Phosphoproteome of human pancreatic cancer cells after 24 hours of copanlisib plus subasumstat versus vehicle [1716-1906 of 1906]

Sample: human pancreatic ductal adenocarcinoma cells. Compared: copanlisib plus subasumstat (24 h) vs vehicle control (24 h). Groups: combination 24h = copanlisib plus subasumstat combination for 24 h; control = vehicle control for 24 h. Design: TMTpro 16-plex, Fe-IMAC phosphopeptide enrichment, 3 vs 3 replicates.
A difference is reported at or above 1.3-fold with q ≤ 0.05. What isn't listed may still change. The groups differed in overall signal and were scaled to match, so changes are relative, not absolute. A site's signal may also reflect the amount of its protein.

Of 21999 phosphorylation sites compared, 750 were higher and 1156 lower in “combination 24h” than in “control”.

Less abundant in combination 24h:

| gene | residue | accession | name | factor | same direction in |
| --- | --- | --- | --- | --- | --- |
| CHAF1B | S429 | Q13112 | Chromatin assembly factor 1 subunit B | 1.7x | 3/3 |
| AFAP1 | S711 | Q8N556 | Actin filament-associated protein 1 | 1.7x | 3/3 |
| ILF3 | T592 | Q12906 | Interleukin enhancer-binding factor 3 | 1.7x | 3/3 |
| NCOR1 | S1195 | O75376 | Nuclear receptor corepressor 1 | 1.7x | 3/3 |
| ZMYM2 | S624 | Q9UBW7 | Zinc finger MYM-type protein 2 | 1.6x | 3/3 |
| TP53BP1 | S809 | Q12888 | TP53-binding protein 1 | 1.6x | 3/3 |
| PROSER2 | S43 | Q86WR7 | Proline and serine-rich protein 2 | 1.6x | 3/3 |
| IRX5 | S185 | P78411 | Iroquois-class homeodomain protein IRX-5 | 1.6x | 3/3 |
| FOSL2 | S211 | P15408 | Fos-related antigen 2 | 1.6x | 3/3 |
| ZNF318 | S1856 | Q5VUA4 | Zinc finger protein 318 | 1.6x | 3/3 |
| CHAF1A | S951 | Q13111 | Chromatin assembly factor 1 subunit A | 1.6x | 3/3 |
| BLTP1 | S2287 | Q2LD37 | Bridge-like lipid transfer protein family member 1 | 1.6x | 3/3 |
| RSF1 | S1364 | Q96T23 | Remodeling and spacing factor 1 | 1.6x | 3/3 |
| LIMA1 | S132 | Q9UHB6 | LIM domain and actin-binding protein 1 | 1.6x | 3/3 |
| MIER3 | S52 | Q7Z3K6 | Mesoderm induction early response protein 3 | 1.6x | 3/3 |
| NIPBL | S679 | Q6KC79 | Nipped-B-like protein | 1.6x | 3/3 |
| PAXBP1 | S158 | Q9Y5B6 | PAX3- and PAX7-binding protein 1 | 1.6x | 3/3 |
| ZC3H13 | S64 | Q5T200 | Zinc finger CCCH domain-containing protein 13 | 1.6x | 3/3 |
| NSD1 | S135 | Q96L73 | Histone-lysine N-methyltransferase, H3 lysine-36 specific | 1.6x | 3/3 |
| RGS3 | S806 | P49796 | Regulator of G-protein signaling 3 | 1.6x | 3/3 |
| MKI67 | S2355 | P46013 | Proliferation marker protein Ki-67 | 1.6x | 3/3 |
| ARHGEF26 | S124 | Q96DR7 | Rho guanine nucleotide exchange factor 26 | 1.6x | 3/3 |
| EPB41 | T60 | P11171 | Protein 4.1 | 1.6x | 3/3 |
| CDCA3 | S222 | Q99618 | Cell division cycle-associated protein 3 | 1.6x | 3/3 |
| TFDP2 | S24 | Q14188 | Transcription factor Dp-2 | 1.6x | 3/3 |
| EIF3C | T263 | Q99613 | Eukaryotic translation initiation factor 3 subunit C | 1.6x | 3/3 |
| RBBP5 | S440 | Q15291 | Retinoblastoma-binding protein 5 | 1.6x | 3/3 |
| CDCA2 | S400 | Q69YH5 | Cell division cycle-associated protein 2 | 1.6x | 3/3 |
| BCR | S122 | P11274 | Breakpoint cluster region protein | 1.6x | 3/3 |
| KIF4A | S1139 | O95239 | Chromosome-associated kinesin KIF4A | 1.6x | 3/3 |
| CHAF1A | S203 | Q13111 | Chromatin assembly factor 1 subunit A | 1.6x | 3/3 |
| BRCA2 | S93 | P51587 | Breast cancer type 2 susceptibility protein | 1.6x | 3/3 |
| VAMP3 | T18 | Q15836 | Vesicle-associated membrane protein 3 | 1.6x | 3/3 |
| OBI1 | S719 | Q5W0B1 | ORC ubiquitin ligase 1 | 1.6x | 3/3 |
| FGD6 | S1293 | Q6ZV73 | FYVE, RhoGEF and PH domain-containing protein 6 | 1.6x | 3/3 |
| ZBTB2 | T494 | Q8N680 | Zinc finger and BTB domain-containing protein 2 | 1.6x | 3/3 |
| TNKS1BP1 | S178 | Q9C0C2 | 182 kDa tankyrase-1-binding protein | 1.6x | 3/3 |
| NSD1 | S731 | Q96L73 | Histone-lysine N-methyltransferase, H3 lysine-36 specific | 1.6x | 3/3 |
| SPEN | S1797 | Q96T58 | Msx2-interacting protein | 1.6x | 3/3 |
| GNL3L | S465 | Q9NVN8 | Guanine nucleotide-binding protein-like 3-like protein | 1.6x | 3/3 |
| INCENP | S72 | Q9NQS7 | Inner centromere protein | 1.6x | 3/3 |
| TACC3 | S434 | Q9Y6A5 | Transforming acidic coiled-coil-containing protein 3 | 1.6x | 3/3 |
| OSBPL8 | S65 | Q9BZF1 | Oxysterol-binding protein-related protein 8 | 1.6x | 3/3 |
| EEPD1 | T134 | Q7L9B9 | Endonuclease/exonuclease/phosphatase family domain-containing protein 1 | 1.6x | 3/3 |
| ANAPC5 | S195 | Q9UJX4 | Anaphase-promoting complex subunit 5 | 1.6x | 3/3 |
| MKI67 | S1970 | P46013 | Proliferation marker protein Ki-67 | 1.6x | 3/3 |
| C2CD5 | S323 | Q86YS7 | C2 domain-containing protein 5 | 1.6x | 3/3 |
| IRS2 | S594 | Q9Y4H2 | Insulin receptor substrate 2 | 1.6x | 3/3 |
| ZNF286A | S16 | Q9HBT8 | Zinc finger protein 286A | 1.6x | 3/3 |
| CHAF1B | S458 | Q13112 | Chromatin assembly factor 1 subunit B | 1.6x | 3/3 |
| GPRIN1 | S100 | Q7Z2K8 | G protein-regulated inducer of neurite outgrowth 1 | 1.6x | 3/3 |
| MCM2 | S27 | P49736 | DNA replication licensing factor MCM2 | 1.6x | 3/3 |
| OSBPL8 | T774 | Q9BZF1 | Oxysterol-binding protein-related protein 8 | 1.6x | 3/3 |
| BRCA1 | S395 and/or S398 | P38398 | Breast cancer type 1 susceptibility protein | 1.6x | 3/3 |
| RRP1 | S383 | P56182 | Ribosomal RNA processing protein 1 homolog A | 1.6x | 3/3 |
| PARD3 | S667 | Q8TEW0 | Partitioning defective 3 homolog | 1.6x | 3/3 |
| NCOR1 | S1196 | O75376 | Nuclear receptor corepressor 1 | 1.6x | 3/3 |
| ASPM | S605 | Q8IZT6 | Abnormal spindle-like microcephaly-associated protein | 1.6x | 3/3 |
| CD2AP | T565 | Q9Y5K6 | CD2-associated protein | 1.6x | 3/3 |
| LIMA1 | S507 | Q9UHB6 | LIM domain and actin-binding protein 1 | 1.6x | 3/3 |
| ANKRD17 | S2067 | O75179 | Ankyrin repeat domain-containing protein 17 | 1.6x | 3/3 |
| PALM | S116 | O75781 | Paralemmin-1 | 1.6x | 3/3 |
| KDM2A | S692 | Q9Y2K7 | Lysine-specific demethylase 2A | 1.6x | 3/3 |
| EPS15L1 | S593 | Q9UBC2 | Epidermal growth factor receptor substrate 15-like 1 | 1.6x | 3/3 |
| ARHGAP11A | S875 | Q6P4F7 | Rho GTPase-activating protein 11A | 1.6x | 3/3 |
| MARCHF6 | S908 | O60337 | E3 ubiquitin-protein ligase MARCHF6 | 1.6x | 3/3 |
| ANKRD17 | S1700 | O75179 | Ankyrin repeat domain-containing protein 17 | 1.6x | 3/3 |
| MTDH | S111 | Q86UE4 | Protein LYRIC | 1.6x | 3/3 |
| SRPK2 | S494 | P78362 | SRSF protein kinase 2 | 1.6x | 3/3 |
| AFF4 | S686 | Q9UHB7 | AF4/FMR2 family member 4 | 1.6x | 3/3 |
| SMARCC1 | S357 | Q92922 | SWI/SNF complex subunit SMARCC1 | 1.6x | 3/3 |
| ZMYND8 | S1085 | Q9ULU4 | MYND-type zinc finger-containing chromatin reader ZMYND8 | 1.6x | 3/3 |
| PAXIP1 | S255 | Q6ZW49 | PAX-interacting protein 1 | 1.6x | 3/3 |
| CHD7 | S2533 | Q9P2D1 | Chromodomain-helicase-DNA-binding protein 7 | 1.6x | 3/3 |
| APC | S2674 | P25054 | Adenomatous polyposis coli protein | 1.6x | 3/3 |
| YY1AP1 | S724 | Q9H869 | YY1-associated protein 1 | 1.6x | 3/3 |
| RPS5 | S142 | P46782 | 40S ribosomal protein S5 | 1.6x | 3/3 |
| CDC25B | S353 | P30305 | M-phase inducer phosphatase 2 | 1.6x | 3/3 |
| KCTD3 | S604 | Q9Y597 | BTB/POZ domain-containing protein KCTD3 | 1.6x | 3/3 |
| PRCC | S212 | Q92733 | Proline-rich protein PRCC | 1.6x | 3/3 |
| KIF20A | S825 | O95235 | Kinesin-like protein KIF20A | 1.6x | 3/3 |
| SYVN1 | S613 | Q86TM6 | E3 ubiquitin-protein ligase synoviolin | 1.6x | 3/3 |
| ESF1 | S198 | Q9H501 | ESF1 homolog | 1.6x | 3/3 |
| MKI67 | S538 | P46013 | Proliferation marker protein Ki-67 | 1.6x | 3/3 |
| CUL4B | T49 | Q13620 | Cullin-4B | 1.6x | 3/3 |
| TK1 | S13 | P04183 | Thymidine kinase, cytosolic | 1.6x | 3/3 |
| ATAD5 | S1116 | Q96QE3 | ATPase family AAA domain-containing protein 5 | 1.6x | 3/3 |
| PLEC | S1435 | Q15149 | Plectin | 1.6x | 3/3 |
| MIS18A | S233 | Q9NYP9 | Protein Mis18-alpha | 1.6x | 3/3 |
| FANCE | S194 | Q9HB96 | Fanconi anemia group E protein | 1.6x | 3/3 |
| NSD1 | S938 | Q96L73 | Histone-lysine N-methyltransferase, H3 lysine-36 specific | 1.6x | 3/3 |
| BARD1 | S410 | Q99728 | BRCA1-associated RING domain protein 1 | 1.6x | 3/3 |
| WIZ | S1017 | O95785 | WIZ zinc finger | 1.6x | 3/3 |
| RANBP2 | S2568 | P49792 | E3 SUMO-protein ligase RanBP2 | 1.6x | 3/3 |
| ANKLE2 | S662 | Q86XL3 | Ankyrin repeat and LEM domain-containing protein 2 | 1.6x | 3/3 |
| EHMT2 | S140 | Q96KQ7 | Histone-lysine N-methyltransferase EHMT2 | 1.6x | 3/3 |
| BCLAF3 | S402 | A2AJT9 | BCLAF1 and THRAP3 family member 3 | 1.6x | 3/3 |
| ATAD5 | S1115 | Q96QE3 | ATPase family AAA domain-containing protein 5 | 1.6x | 3/3 |
| SON | S136 | P18583 | Protein SON | 1.6x | 3/3 |
| PRRC2A | S761 | P48634 | Protein PRRC2A | 1.6x | 3/3 |
| TCF20 | S871 | Q9UGU0 | Transcription factor 20 | 1.6x | 3/3 |
| SLBP | S20 and/or S23 | Q14493 | Histone RNA hairpin-binding protein | 1.6x | 3/3 |
| IFRD2 | S31 and/or S32 | Q12894 | Interferon-related developmental regulator 2 | 1.6x | 3/3 |
| APC | S2260 | P25054 | Adenomatous polyposis coli protein | 1.6x | 3/3 |
| ANKRD11 | S603 | Q6UB99 | Ankyrin repeat domain-containing protein 11 | 1.6x | 3/3 |
| MICAL3 | S1156 | Q7RTP6 | [F-actin]-monooxygenase MICAL3 | 1.6x | 3/3 |
| EIF2AK2 | S83 | P19525 | Interferon-induced, double-stranded RNA-activated protein kinase | 1.6x | 3/3 |
| SOX13 | S386 | Q9UN79 | Transcription factor SOX-13 | 1.6x | 3/3 |
| PSIP1 | S526 | O75475 | PC4 and SFRS1-interacting protein | 1.6x | 3/3 |
| RAI1 | S528 | Q7Z5J4 | Retinoic acid-induced protein 1 | 1.6x | 3/3 |
| DBF4 | S381 | Q9UBU7 | Protein DBF4 homolog A | 1.6x | 3/3 |
| ARHGEF26 | S392 | Q96DR7 | Rho guanine nucleotide exchange factor 26 | 1.6x | 3/3 |
| PRRC2B | S556 | Q5JSZ5 | Protein PRRC2B | 1.6x | 3/3 |
| SLMAP | T450 | Q14BN4 | Sarcolemmal membrane-associated protein | 1.6x | 3/3 |
| REV1 | S301 | Q9UBZ9 | DNA repair protein REV1 | 1.6x | 3/3 |
| CDCA2 | S591 | Q69YH5 | Cell division cycle-associated protein 2 | 1.6x | 3/3 |
| MKI67 | T1764 | P46013 | Proliferation marker protein Ki-67 | 1.6x | 3/3 |
| YRDC | S60 | Q86U90 | Threonylcarbamoyl-AMP synthase | 1.6x | 3/3 |
| LIMA1 | S692 | Q9UHB6 | LIM domain and actin-binding protein 1 | 1.6x | 3/3 |
| SRPK2 | S497 | P78362 | SRSF protein kinase 2 | 1.6x | 3/3 |
| EI24 | S47 | O14681 | Etoposide-induced protein 2.4 homolog | 1.6x | 3/3 |
| RAPH1 | S1012 | Q70E73 | Ras-associated and pleckstrin homology domains-containing protein 1 | 1.6x | 3/3 |
| MKI67 | T347 | P46013 | Proliferation marker protein Ki-67 | 1.6x | 3/3 |
| APC | S2830 | P25054 | Adenomatous polyposis coli protein | 1.6x | 3/3 |
| NOLC1 | S686 | Q14978 | Nucleolar and coiled-body phosphoprotein 1 | 1.6x | 3/3 |
| DTL | S512 | Q9NZJ0 | Denticleless protein homolog | 1.6x | 3/3 |
| MAP7D1 | S88 | Q3KQU3 | MAP7 domain-containing protein 1 | 1.6x | 3/3 |
| CAVIN2 | S293 | O95810 | Caveolae-associated protein 2 | 1.6x | 3/3 |
| OFD1 | S720 | O75665 | Centriole and centriolar satellite protein OFD1 | 1.6x | 3/3 |
| RFC1 | S190 | P35251 | Replication factor C subunit 1 | 1.6x | 3/3 |
| CLSPN | S846 | Q9HAW4 | Claspin | 1.6x | 3/3 |
| PI4KA | S265 | P42356 | Phosphatidylinositol 4-kinase alpha | 1.5x | 3/3 |
| LARP1 | S143 | Q6PKG0 | La-related protein 1 | 1.5x | 3/3 |
| BRCA1 | S403 | P38398 | Breast cancer type 1 susceptibility protein | 1.5x | 3/3 |
| CDCA2 | S1000 | Q69YH5 | Cell division cycle-associated protein 2 | 1.5x | 3/3 |
| NCAPH | S201 | Q15003 | Condensin complex subunit 2 | 1.5x | 3/3 |
| SVIL | S1120 | O95425 | Supervillin | 1.5x | 3/3 |
| FANCD2 | T1426 | Q9BXW9 | Fanconi anemia group D2 protein | 1.5x | 3/3 |
| LUZP1 | S394 | Q86V48 | Leucine zipper protein 1 | 1.5x | 3/3 |
| PRR12 | T1705 | Q9ULL5 | Proline-rich protein 12 | 1.5x | 3/3 |
| SPECC1 | S914 | Q5M775 | Cytospin-B | 1.5x | 3/3 |
| TIPIN | T244 | Q9BVW5 | TIMELESS-interacting protein | 1.5x | 3/3 |
| RSL1D1 | S400 | O76021 | Ribosomal L1 domain-containing protein 1 | 1.5x | 3/3 |
| FAN1 | S180 | Q9Y2M0 | Fanconi-associated nuclease 1 | 1.5x | 3/3 |
| GPRIN1 | S104 | Q7Z2K8 | G protein-regulated inducer of neurite outgrowth 1 | 1.5x | 3/3 |
| ZNF708 | S544 | P17019 | Zinc finger protein 708 | 1.5x | 3/3 |
| NCAPH2 | S284 | Q6IBW4 | Condensin-2 complex subunit H2 | 1.5x | 3/3 |
| FBXO28 | S235 | Q9NVF7 | F-box only protein 28 | 1.5x | 3/3 |
| NSUN5 | S167 | Q96P11 | 28S rRNA (cytosine-C(5))-methyltransferase | 1.5x | 3/3 |
| NHSL3 | S545 | Q9P206 | NHS-like protein 3 | 1.5x | 3/3 |
| EPHA4 | Y779 | P54764 | Ephrin type-A receptor 4 | 1.5x | 3/3 |
| ITPKA | S20 | P23677 | Inositol-trisphosphate 3-kinase A | 1.5x | 3/3 |
| ERRFI1 | S337 | Q9UJM3 | ERBB receptor feedback inhibitor 1 | 1.5x | 3/3 |
| USP42 | S1247 | Q9H9J4 | Ubiquitin carboxyl-terminal hydrolase 42 | 1.5x | 3/3 |
| MIS18BP1 | S1042 | Q6P0N0 | Mis18-binding protein 1 | 1.5x | 3/3 |
| DEPDC1 | S110 | Q5TB30 | DEP domain-containing protein 1A | 1.5x | 3/3 |
| ZNF217 | S321 | O75362 | Zinc finger protein 217 | 1.5x | 3/3 |
| PKN3 | S544 | Q6P5Z2 | Serine/threonine-protein kinase N3 | 1.5x | 3/3 |
| CSPP1 | S459 | Q1MSJ5 | Centrosome and spindle pole-associated protein 1 | 1.5x | 3/3 |
| GATAD2A | T189 | Q86YP4 | Transcriptional repressor p66-alpha | 1.5x | 3/3 |
| MBD4 | S387 | O95243 | Methyl-CpG-binding domain protein 4 | 1.5x | 3/3 |
| RFC1 | S156 | P35251 | Replication factor C subunit 1 | 1.5x | 3/3 |
| FOXK1 | S243 | P85037 | Forkhead box protein K1 | 1.5x | 3/3 |
| KIRREL1 | Y625 | Q96J84 | Kin of IRRE-like protein 1 | 1.5x | 3/3 |
| E2F8 | S71 | A0AVK6 | Transcription factor E2F8 | 1.5x | 3/3 |
| THAP4 | S128 | Q8WY91 | Peroxynitrite isomerase THAP4 | 1.5x | 3/3 |
| ZNF687 | S1106 | Q8N1G0 | Zinc finger protein 687 | 1.5x | 3/3 |
| ZNF281 | S638 | Q9Y2X9 | Zinc finger protein 281 | 1.5x | 3/3 |
| TICRR | S1001 | Q7Z2Z1 | Treslin | 1.5x | 3/3 |
| EIF4EBP1 | S112 | Q13541 | Eukaryotic translation initiation factor 4E-binding protein 1 | 1.5x | 3/3 |
| AMOTL2 | S759 | Q9Y2J4 | Angiomotin-like protein 2 | 1.5x | 3/3 |
| ZMYM3 | T795 | Q14202 | Zinc finger MYM-type protein 3 | 1.5x | 3/3 |
| ZNF451 | S1027 | Q9Y4E5 | E3 SUMO-protein ligase ZNF451 | 1.5x | 3/3 |
| ZNF335 | S976 | Q9H4Z2 | Zinc finger protein 335 | 1.5x | 3/3 |
| LIMA1 | S365 | Q9UHB6 | LIM domain and actin-binding protein 1 | 1.5x | 3/3 |
| SCRIB | S1448 | A0A0G2JNZ2 | Protein scribble homolog | 1.5x | 3/3 |
| PRRC2C | S2013 | Q9Y520 | Protein PRRC2C | 1.5x | 3/3 |
| LIMA1 | S369 | Q9UHB6 | LIM domain and actin-binding protein 1 | 1.5x | 3/3 |
| MKI67 | S2588 | P46013 | Proliferation marker protein Ki-67 | 1.5x | 3/3 |
| LRWD1 | S259 | Q9UFC0 | Leucine-rich repeat and WD repeat-containing protein 1 | 1.5x | 3/3 |
| CHD4 | T1679 | Q14839 | Chromodomain-helicase-DNA-binding protein 4 | 1.5x | 3/3 |
| DDX47 | T149 | Q9H0S4 | Probable ATP-dependent RNA helicase DDX47 | 1.5x | 3/3 |
| LMNB2 | S426 | Q03252 | Lamin-B2 | 1.5x | 3/3 |
| FOXK2 | S239 | Q01167 | Forkhead box protein K2 | 1.5x | 3/3 |
| ZNF217 | S329 | O75362 | Zinc finger protein 217 | 1.5x | 3/3 |
| BAIAP2 | S325 | Q9UQB8 | BAR/IMD domain-containing adapter protein 2 | 1.5x | 3/3 |
| DNMT3B | S136 | Q9UBC3 | DNA (cytosine-5)-methyltransferase 3B | 1.5x | 3/3 |
| CDC45 | S151 | O75419 | Cell division control protein 45 homolog | 1.5x | 3/3 |
| EMG1 | S14 | Q92979 | Ribosomal RNA small subunit methyltransferase NEP1 | 1.4x | 3/3 |
| ZNF217 | T322 | O75362 | Zinc finger protein 217 | 1.4x | 3/3 |
| ZNF217 | S327 | O75362 | Zinc finger protein 217 | 1.4x | 3/3 |